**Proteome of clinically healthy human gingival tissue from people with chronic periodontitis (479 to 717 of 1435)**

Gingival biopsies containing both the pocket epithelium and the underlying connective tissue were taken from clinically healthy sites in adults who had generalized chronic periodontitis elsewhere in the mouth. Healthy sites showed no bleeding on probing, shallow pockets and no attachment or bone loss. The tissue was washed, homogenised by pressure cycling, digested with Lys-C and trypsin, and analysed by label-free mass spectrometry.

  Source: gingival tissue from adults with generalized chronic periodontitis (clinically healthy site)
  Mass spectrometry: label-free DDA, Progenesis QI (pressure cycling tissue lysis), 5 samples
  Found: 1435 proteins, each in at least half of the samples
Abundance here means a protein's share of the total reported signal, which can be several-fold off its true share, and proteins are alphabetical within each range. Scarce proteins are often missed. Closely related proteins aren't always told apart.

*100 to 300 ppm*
symbol,protein_id,protein
ACADVL,P49748,"Very long-chain specific acyl-CoA dehydrogenase, mitochondrial"
ADH5,P11766,Alcohol dehydrogenase class-3
ADH7,P40394,All-trans-retinol dehydrogenase [NAD(+)] ADH7
AHCY,P23526,Adenosylhomocysteinase
AHNAK2,Q8IVF2,Protein AHNAK2
AKR1A1,P14550,Aldo-keto reductase family 1 member A1
ALDH9A1,P49189,4-trimethylaminobutyraldehyde dehydrogenase
ANXA7,P20073,Annexin A7
ANXA8,P13928,Annexin A8
ARPC5,O15511,Actin-related protein 2/3 complex subunit 5
B2M,P61769,Beta-2-microglobulin
CAPZB,P47756,F-actin-capping protein subunit beta
CARHSP1,Q9Y2V2,Calcium-regulated heat-stable protein 1
CCT4,P50991,T-complex protein 1 subunit delta
CCT7,Q99832,T-complex protein 1 subunit eta
CD44,P16070,CD44 antigen
CDC42,P60953,Cell division control protein 42 homolog
CFH/CFHR1/CFHR3,P08603,Complement factor H
CKAP4,Q07065,Cytoskeleton-associated protein 4
CKB,P12277,Creatine kinase B-type
CKMT1A,P12532,"Creatine kinase U-type, mitochondrial"
CLU,P10909,Clusterin
CMA1,P23946,Chymase
CNDP2,Q96KP4,Cytosolic non-specific dipeptidase
COPB2,P35606,Coatomer subunit beta'
COX4I1,P13073,"Cytochrome c oxidase subunit 4 isoform 1, mitochondrial"
COX5B,P10606,"Cytochrome c oxidase subunit 5B, mitochondrial"
CP,P00450,Ceruloplasmin
CYB5R3,P00387,NADH-cytochrome b5 reductase 3
DBNL,Q9UJU6,Drebrin-like protein
ECH1,Q13011,"Delta(3,5)-Delta(2,4)-dienoyl-CoA isomerase, mitochondrial"
ECHS1,P30084,"Enoyl-CoA hydratase, mitochondrial"
EIF4G1,Q04637,Eukaryotic translation initiation factor 4 gamma 1
ERP29,P30040,Endoplasmic reticulum resident protein 29
F2,P00734,Prothrombin
GC,P02774,Vitamin D-binding protein
GLO1,Q04760,Lactoylglutathione lyase
GLUD1/GLUD2,P00367,"Glutamate dehydrogenase 1, mitochondrial"
GNAI2/GNA12/GNAT1/…,P04899,Guanine nucleotide-binding protein G(i) subunit alpha-2
GSTO1,P78417,Glutathione S-transferase omega-1
H1-2,P16403,Histone H1.2
H2AZ2/H2AZ1,Q71UI9,Histone H2A.V
HADHB,P55084,"Trifunctional enzyme subunit beta, mitochondrial"
HLA-DRA,P01903,"HLA class II histocompatibility antigen, DR alpha chain"
HNRNPA0,Q13151,Heterogeneous nuclear ribonucleoprotein A0
HNRNPL,P14866,Heterogeneous nuclear ribonucleoprotein L
HNRNPR,O43390,Heterogeneous nuclear ribonucleoprotein R
HSD17B4,P51659,Peroxisomal multifunctional enzyme type 2
HSPA2,P54652,Heat shock-related 70 kDa protein 2
IGLV3-1,P01715,Immunoglobulin lambda variable 3-1
ILF3/STRBP,Q12906,Interleukin enhancer-binding factor 3
KRT8,P05787,"Keratin, type II cytoskeletal 8"
LAP3,P28838,Cytosol aminopeptidase
LCN2,P80188,Neutrophil gelatinase-associated lipocalin
LTA4H,P09960,Leukotriene A-4 hydrolase
MAP4,P27816,Microtubule-associated protein 4
MARCKS,P29966,Myristoylated alanine-rich C-kinase substrate
MATR3,P43243,Matrin-3
MYH14,Q7Z406,Myosin-14
MYO1C,O00159,Unconventional myosin-Ic
NAGK,Q9UJ70,N-acetyl-D-glucosamine kinase
NSFL1C,Q9UNZ2,NSFL1 cofactor p47
OMD,Q99983,Osteomodulin
PDCD6IP,Q8WUM4,Programmed cell death 6-interacting protein
PDIA4,P13667,Protein disulfide-isomerase A4
PSMA2,P25787,Proteasome subunit alpha type-2
PSMB3,P49720,Proteasome subunit beta type-3
PSMC4,P43686,26S proteasome regulatory subunit 6B
PSMD3,O43242,26S proteasome non-ATPase regulatory subunit 3
RAB10,P61026,Ras-related protein Rab-10
RAB2A,P61019,Ras-related protein Rab-2A
RAD23B/RAD23A,P54727,UV excision repair protein RAD23 homolog B
RAP1B,P61224,Ras-related protein Rap-1b
RHOA,P61586,Transforming protein RhoA
RPL13A,P40429,Large ribosomal subunit protein uL13
RPL26,P61254,Large ribosomal subunit protein uL24
RPL31,P62899,Large ribosomal subunit protein eL31
RPL37A,P61513,Large ribosomal subunit protein eL43
RPS14,P62263,Small ribosomal subunit protein uS11
RPS21,P63220,Small ribosomal subunit protein eS21
RPS24,P62847,Small ribosomal subunit protein eS24
SORD,Q00796,Sorbitol dehydrogenase
SPTA1,P02549,"Spectrin alpha chain, erythrocytic 1"
SQRDL,SQRD_HUMAN,"Sulfide:quinone oxidoreductase, mitochondrial"
SRP14,P37108,Signal recognition particle 14 kDa protein
SRSF1,Q07955,Serine/arginine-rich splicing factor 1
SRSF2/SRSF8,Q01130,Serine/arginine-rich splicing factor 2
STOML2,Q9UJZ1,"Stomatin-like protein 2, mitochondrial"
TARDBP,Q13148,TAR DNA-binding protein 43
TMEM43,Q9BTV4,Transmembrane protein 43
TMOD3/TMOD1,Q9NYL9,Tropomodulin-3
TNC,P24821,Tenascin
TPD52,P55327,Tumor protein D52
TTC3,P53804,E3 ubiquitin-protein ligase TTC3
TXNL1,O43396,Thioredoxin-like protein 1
UFM1,P61960,Ubiquitin-fold modifier 1
USP5,P45974,Ubiquitin carboxyl-terminal hydrolase 5
VCAN,P13611,Versican core protein

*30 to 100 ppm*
symbol,accession,protein_name
A1BG,P04217,Alpha-1B-glycoprotein
ACAT1,P24752,"Acetyl-CoA acetyltransferase, mitochondrial"
ACAT2,Q9BWD1,"Acetyl-CoA acetyltransferase, cytosolic"
AK2,P54819,"Adenylate kinase 2, mitochondrial"
AKR7A2/AKR7L,O43488,Aflatoxin B1 aldehyde reductase member 2
ALDH7A1,P49419,Alpha-aminoadipic semialdehyde dehydrogenase
ANK1,P16157,Ankyrin-1
AP2A1,O95782,AP-2 complex subunit alpha-1
APEX1,P27695,DNA repair nuclease/redox regulator APEX1
APOA4,P06727,Apolipoprotein A-IV
APOH,P02749,Beta-2-glycoprotein 1
APRT,P07741,Adenine phosphoribosyltransferase
ARF4,P18085,ADP-ribosylation factor 4
ARHGDIB,P52566,Rho GDP-dissociation inhibitor 2
ARPC1B,O15143,Actin-related protein 2/3 complex subunit 1B
ARPC3,O15145,Actin-related protein 2/3 complex subunit 3
ATIC,P31939,Bifunctional purine biosynthesis protein ATIC
ATP5ME,P56385,"ATP synthase F(0) complex subunit e, mitochondrial"
ATP5MF,P56134,"ATP synthase F(0) complex subunit f, mitochondrial"
ATP5MG,O75964,"ATP synthase F(0) complex subunit g, mitochondrial"
ATP5PF,P18859,"ATP synthase peripheral stalk subunit F6, mitochondrial"
ATP6V1A,P38606,V-type proton ATPase catalytic subunit A
AZGP1,P25311,Zinc-alpha-2-glycoprotein
BANF1,O75531,Barrier-to-autointegration factor
CAPN2,P17655,Calpain-2 catalytic subunit
CAST,P20810,Calpastatin
CD9,P21926,CD9 antigen
CDV3,Q9UKY7,Protein CDV3 homolog
CFB,P00751,Complement factor B
CHMP4B,Q9H444,Charged multivesicular body protein 4b
CLIC3,O95833,Chloride intracellular channel protein 3
CORO1B,Q9BR76,Coronin-1B
CORO1C,Q9ULV4,Coronin-1C
CRIP2,P52943,Cysteine-rich protein 2
CRYZ,Q08257,Quinone oxidoreductase
CSRP1,P21291,Cysteine and glycine-rich protein 1
DAZAP1,Q96EP5,DAZ-associated protein 1
DDT,P30046,D-dopachrome decarboxylase
DDX1,Q92499,ATP-dependent RNA helicase DDX1
DDX39B,Q13838,Spliceosome RNA helicase DDX39B
DHX9,Q08211,ATP-dependent RNA helicase A
DMKN,Q6E0U4,Dermokine
DNAJB1,P25685,DnaJ homolog subfamily B member 1
DPYSL2,Q16555,Dihydropyrimidinase-related protein 2
DYNC1I2,Q13409,Cytoplasmic dynein 1 intermediate chain 2
DYNLRB1,Q9NP97,Dynein light chain roadblock-type 1
EIF1/EIF1B,P41567,Eukaryotic translation initiation factor 1
EIF3A,Q14152,Eukaryotic translation initiation factor 3 subunit A
EIF3L,Q9Y262,Eukaryotic translation initiation factor 3 subunit L
ENDOU,P21128,Uridylate-specific endoribonuclease
EPS8L2,Q9H6S3,Epidermal growth factor receptor kinase substrate 8-like protein 2
FAM83H,Q6ZRV2,Protein FAM83H
FBL,P22087,rRNA 2'-O-methyltransferase fibrillarin
FUS,P35637,RNA-binding protein FUS
G3BP1,Q13283,Ras GTPase-activating protein-binding protein 1
G6PD,P11413,Glucose-6-phosphate 1-dehydrogenase
GARS,SYG_HUMAN,Glycine--tRNA ligase
GNAI3,P08754,Guanine nucleotide-binding protein G(i) subunit alpha-3
GOT2,P00505,"Aspartate aminotransferase, mitochondrial"
GPD2,P43304,"Glycerol-3-phosphate dehydrogenase, mitochondrial"
GRHPR,Q9UBQ7,Glyoxylate reductase/hydroxypyruvate reductase
H1-4,P10412,Histone H1.4
HINT1,P49773,Adenosine 5'-monophosphoramidase HINT1
HK1/HK2/HK3,P19367,Hexokinase-1
HN1,HN1_HUMAN,Hematological and neurological expressed 1 protein
HNRNPH3,P31942,Heterogeneous nuclear ribonucleoprotein H3
HNRNPUL2,Q1KMD3,Heterogeneous nuclear ribonucleoprotein U-like protein 2
HP1BP3,Q5SSJ5,Heterochromatin protein 1-binding protein 3
HSPA4,P34932,Heat shock 70 kDa protein 4
HV302_HUMAN,HV302_HUMAN,Ig heavy chain V-III region WEA
HV308_HUMAN,HV308_HUMAN,Ig heavy chain V-III region GA
HYOU1,Q9Y4L1,Hypoxia up-regulated protein 1
ITIH4/PLK2,Q14624,Inter-alpha-trypsin inhibitor heavy chain H4
KARS1,Q15046,Lysine--tRNA ligase
KHSRP,Q92945,Far upstream element-binding protein 2
KRT18,P05783,"Keratin, type I cytoskeletal 18"
KRT9,P35527,"Keratin, type I cytoskeletal 9"
LAMP1,P11279,Lysosome-associated membrane glycoprotein 1
LCK/CDK12/CDK13/…,P06239,Tyrosine-protein kinase Lck
LMAN1,P49257,Protein ERGIC-53
LTF,P02788,Lactotransferrin
MAPRE1,Q15691,Microtubule-associated protein RP/EB family member 1
MNDA,P41218,Myeloid cell nuclear differentiation antigen
MX1/MX2,P20591,Interferon-induced GTP-binding protein Mx1
NDUFS1,P28331,"NADH-ubiquinone oxidoreductase 75 kDa subunit, mitochondrial"
NPEPPS,P55786,Puromycin-sensitive aminopeptidase
OLA1,Q9NTK5,Obg-like ATPase 1
ORM2,P19652,Alpha-1-acid glycoprotein 2
OTUB1,Q96FW1,Ubiquitin thioesterase OTUB1
PGLS,O95336,6-phosphogluconolactonase
PGM1,P36871,Phosphoglucomutase-1
PGRMC1,O00264,Membrane-associated progesterone receptor component 1
PLG,P00747,Plasminogen
PNP,P00491,Purine nucleoside phosphorylase
PPP1CB,P62140,Serine/threonine-protein phosphatase PP1-beta catalytic subunit
PRKCSH,P14314,Glucosidase 2 subunit beta
PSMA3,P25788,Proteasome subunit alpha type-3
PSMB1,P20618,Proteasome subunit beta type-1
PSMB4,P28070,Proteasome subunit beta type-4
PSMC2,P35998,26S proteasome regulatory subunit 7
PYGL,P06737,"Glycogen phosphorylase, liver form"
RAB14,P61106,Ras-related protein Rab-14
RARS1,P54136,"Arginine--tRNA ligase, cytoplasmic"
RPL15,P61313,Large ribosomal subunit protein eL15
RPL24,P83731,Large ribosomal subunit protein eL24
RPL30,P62888,Large ribosomal subunit protein eL30
RPL35,P42766,Large ribosomal subunit protein uL29
RPL38,P63173,Large ribosomal subunit protein eL38
SCEL,O95171,Sciellin
SCP2,NLTP_HUMAN,Non-specific lipid-transfer protein
SEPTIN9,Q9UHD8,Septin-9
SERBP1,PAIRB_HUMAN,Plasminogen activator inhibitor 1 RNA-binding protein
SERPINB13,Q9UIV8,Serpin B13
SERPINC1,P01008,Antithrombin-III
SF3B3,Q15393,Splicing factor 3B subunit 3
SH3BGRL,O75368,Adapter SH3BGRL
SLC3A2,P08195,Amino acid transporter heavy chain SLC3A2
SNAP91,O60641,Clathrin coat assembly protein AP180
SNRPA,P09012,U1 small nuclear ribonucleoprotein A
SNRPD3,P62318,Small nuclear ribonucleoprotein Sm D3
SNU13,P55769,NHP2-like protein 1
SPTBN1,Q01082,"Spectrin beta chain, non-erythrocytic 1"
SRP72,O76094,Signal recognition particle subunit SRP72
SRSF3,P84103,Serine/arginine-rich splicing factor 3
SRSF7,Q16629,Serine/arginine-rich splicing factor 7
SSBP1,Q04837,"Single-stranded DNA-binding protein, mitochondrial"
STIP1,P31948,Stress-induced-phosphoprotein 1
TAF15,Q92804,TATA-binding protein-associated factor 2N
TMPO,P42167,"Lamina-associated polypeptide 2, isoforms beta/gamma"
TMPRSS11D,O60235,Transmembrane protease serine 11D
TNKS1BP1,Q9C0C2,182 kDa tankyrase-1-binding protein
TPD52L2,O43399,Tumor protein D54
TTLL12,Q14166,Tubulin--tyrosine ligase-like protein 12
TXNDC17,Q9BRA2,Thioredoxin domain-containing protein 17
U2AF2,P26368,Splicing factor U2AF 65 kDa subunit
UBE2L3,P68036,Ubiquitin-conjugating enzyme E2 L3
UBE2N,P61088,Ubiquitin-conjugating enzyme E2 N
UGDH,O60701,UDP-glucose 6-dehydrogenase
UQCRFS1,P47985,"Cytochrome b-c1 complex subunit Rieske, mitochondrial"
VAT1,Q99536,Synaptic vesicle membrane protein VAT-1 homolog
VPS35,Q96QK1,Vacuolar protein sorting-associated protein 35